Title: GPR158, Metabotropic glycine receptor in Homo sapiens

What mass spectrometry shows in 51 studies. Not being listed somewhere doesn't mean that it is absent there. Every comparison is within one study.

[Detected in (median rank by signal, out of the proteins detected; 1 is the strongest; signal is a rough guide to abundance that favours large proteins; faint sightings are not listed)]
* prefrontal cortex — rank 810 of 8500 (1 study)
* premotor cortex — rank 780 of 3700 (1 study)
* cerebrospinal fluid — rank 450 of 920 (9 studies, middle half 280 to 560)
* substantia nigra — rank 1100 of 4800 (3 studies, 360 to 1400)
* cerebral cortex — rank 1200 of 5500 (4 studies, 890 to 2800)
* motor cortex — rank 910 of 3000 (1 study)
* entorhinal cortex — rank 1100 of 4800 (1 study)
* cerebellum — rank 1100 of 3700 (5 studies, 870 to 1700)
* temporal cortex — rank 1300 of 4800 (2 studies, 1200 to 1400)
* white matter — rank 1600 of 6900 (1 study)
* perirhinal cortex — rank 1400 of 4900 (1 study)
* frontal cortex — rank 1400 of 4100 (3 studies, 1300 to 2000)
* dorsolateral prefrontal cortex — rank 1200 of 2800 (1 study)
* CA1 region of hippocampus — rank 1600 of 5300 (1 study)
* cerebellar cortex — rank 900 of 1500 (1 study)
* Purkinje cells — rank 1400 of 3400 (1 study)
* hippocampus — rank 1600 of 4200 (3 studies, 1500 to 2200)
* sensorimotor cortex — rank 1500 of 3200 (1 study)
* middle temporal gyrus — rank 1600 of 3200 (1 study)
* brain — rank 2800 of 4500 (4 studies, 1500 to 4000)
* occipital cortex — rank 2600 of 3800 (1 study)
* hippocampal graft (Homo sapiens with Mus musculus) — rank 4100 of 7600 (1 study)
* iPSC-derived cortical neurons — rank 3200 of 4600 (1 study)
* LNCaP cells — rank 4300 of 7800 (2 studies, 2800 to 5800)
* lung — rank 5500 of 8800 (1 study)
* D283 Med cells — rank 5800 of 9600 (1 study)
* NCI-H660 cells — rank 6000 of 9500 (1 study)

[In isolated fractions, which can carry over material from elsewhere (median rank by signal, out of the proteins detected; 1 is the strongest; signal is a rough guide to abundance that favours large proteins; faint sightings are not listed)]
* cerebral cortex, synaptoneurosomes — rank 560 of 5400 (1 study)
* cerebrospinal fluid, bead-enriched fraction — rank 260 of 880 (1 study)
* hippocampus, lysis buffer extract — rank 930 of 4300 (1 study)
* retina, lysis buffer extract — rank 1000 of 4400 (1 study)
* angular gyrus, Sarkosyl-soluble fraction — rank 1200 of 4000 (1 study)
* angular gyrus, sarkosyl-insoluble fraction — rank 1700 of 7500 (1 study)

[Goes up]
* human GSC456 glioblastoma stem cells | YRDC knockdown vs control knockdown, both in high threonine medium | 1.9-fold (n=4)
* human HT-1080 fibrosarcoma cells | elesclomol with CuCl2 vs vehicle (DMSO) | 2.7-fold (n=3)
* human LNCaP prostate cancer cells vs human RWPE-1 benign prostate epithelial cells | LNCaP prostate cancer cells vs benign RWPE-1 cells, both in MEM | quantified only in LNCaP (n=3)
* human MP41 uveal melanoma cells expressing Cas9 with a doxycycline-inducible CDS2 sgRNA | doxycycline-induced CDS2 knockout vs DMSO vehicle | 1.4-fold (n=3)
* human NB1 neuroblastoma cells | ALKAL2 (24 h) vs untreated | 1.6-fold (n=2)
* human ReNcell neural stem cells differentiated into neurons | day 18 vs day 0 of neuronal induction, 2D culture | 1.4-fold (n=2)

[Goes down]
* human LNCaP cells | compound T (48 h) vs DMSO | 2.3-fold (n=3)
* human NB1 neuroblastoma cells | ALKAL2 with lorlatinib vs ALKAL2 alone, 24 h | 1.7-fold (n=2)
* human ReNcell neural stem cells differentiated into neurons | day 3 vs day 0 of neuronal induction, 3D culture | 1.6-fold (n=2)
* human ReNcell neural stem cells differentiated into neurons | day 8 vs day 0 of neuronal induction, 3D culture | 1.5-fold (n=2)
* human ReNcell neural stem cells differentiated into neurons | day 18 vs day 0 of neuronal induction, 3D culture | 1.7-fold (n=2)

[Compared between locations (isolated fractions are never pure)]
* cortical brain tissue of healthy adult humans | isolated cerebral vessels vs bulk cortical tissue | 13-fold lower (n=4)